Polar metabolites in human breast cancer cell lines

Breast cancer cell lines from a large cancer cell line collection were grown in their standard media (such as DMEM or RPMI 1640) with fetal bovine serum, washed with cold saline and extracted with cold 80% methanol. Polar metabolites were measured by hydrophilic interaction chromatography with positive-mode triple-quadrupole mass spectrometry. The profile pools many different breast lines rather than a single line.

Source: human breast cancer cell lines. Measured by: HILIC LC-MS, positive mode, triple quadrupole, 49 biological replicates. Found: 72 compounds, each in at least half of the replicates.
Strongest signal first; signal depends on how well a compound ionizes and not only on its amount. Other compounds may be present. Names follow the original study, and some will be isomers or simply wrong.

| rank | metabolite | detected in |
| --- | --- | --- |
| 1 | Isoleucine | 49/49 |
| 2 | Glutamine | 49/49 |
| 3 | Proline | 49/49 |
| 4 | Leucine | 49/49 |
| 5 | Choline | 49/49 |
| 6 | Betaine | 49/49 |
| 7 | Phenylalanine | 49/49 |
| 8 | CAR 2:0 | 49/49 |
| 9 | Arginine | 49/49 |
| 10 | Creatine | 49/49 |
| 11 | Histidine | 49/49 |
| 12 | Glutamic acid | 49/49 |
| 13 | Thiamine | 49/49 |
| 14 | Lysine | 49/49 |
| 15 | Valine | 49/49 |
| 16 | Carnitine | 49/49 |
| 17 | CAR 3:0 | 49/49 |
| 18 | Gamma-butyrobetaine | 49/49 |
| 19 | Glycerophosphocholine | 49/49 |
| 20 | Butyrylcarnitine or Isobutyrylcarnitine | 49/49 |
| 21 | Creatinine | 49/49 |
| 22 | Pyroglutamic acid | 49/49 |
| 23 | Putrescine | 48/49 |
| 24 | Ornithine | 49/49 |
| 25 | Tryptophan | 49/49 |
| 26 | Valerylcarnitine or Isovalerylcarnitine or 2-Methylbutyroylcarnitine | 49/49 |
| 27 | Taurine | 49/49 |
| 28 | Threonine | 49/49 |
| 29 | Serine | 49/49 |
| 30 | Asparagine | 49/49 |
| 31 | Hydroxyproline | 49/49 |
| 32 | Methionine | 49/49 |
| 33 | Nicotinamide | 49/49 |
| 34 | Alanine | 49/49 |
| 35 | Aspartic acid | 49/49 |
| 36 | 1-Methylnicotinamide | 48/49 |
| 37 | Symmetric dimethylarginine or Asymmetric dimethylarginine | 49/49 |
| 38 | Tyrosine | 49/49 |
| 39 | Allantoin | 49/49 |
| 40 | Dimethylglycine | 48/49 |
| 41 | Carnosine | 49/49 |
| 42 | CAR 16:0 | 49/49 |
| 43 | GABA | 49/49 |
| 44 | Methionine sulfoxide | 49/49 |
| 45 | CAR 3:0;DC | 47/49 |
| 46 | Adenosine | 49/49 |
| 47 | Citrulline | 47/49 |
| 48 | CAR 18:1 | 47/49 |
| 49 | CAR 6:0 | 49/49 |
| 50 | 2'-Deoxycytidine | 49/49 |
| 51 | NMMA | 44/49 |
| 52 | beta-Alanine | 44/49 |
| 53 | CAR 14:0 | 47/49 |
| 54 | Xanthosine | 44/49 |
| 55 | Kynurenic acid | 46/49 |
| 56 | Glycine | 48/49 |
| 57 | CAR 18:0 | 47/49 |
| 58 | 2'-Deoxyadenosine | 48/49 |
| 59 | N-Carbamoyl-beta-alanine | 44/49 |
| 60 | CAR 12:0 | 45/49 |
| 61 | Thymidine | 45/49 |
| 62 | Hexose | 41/49 |
| 63 | Sarcosine | 38/49 |
| 64 | Anthranilic acid | 45/49 |
| 65 | S-Adenosylhomocysteine | 45/49 |
| 66 | Serotonin | 33/49 |
| 67 | Acetylglycine | 42/49 |
| 68 | Heptanoylcarnitine | 44/49 |
| 69 | Homocysteine | 36/49 |
| 70 | Anserine | 42/49 |
| 71 | CAR 20:4 | 40/49 |
| 72 | 5-Hydroxyindoleacetic acid | 27/49 |

The top of the list is dominated by amino acids (isoleucine, glutamine, proline, leucine) and by choline, betaine and acetylcarnitine (CAR 2:0), which are abundant in cells and ionize well in positive mode. Signal intensity depends on ionization efficiency, so small or poorly ionizing compounds such as glycine and hexose probably rank far lower than their true amounts.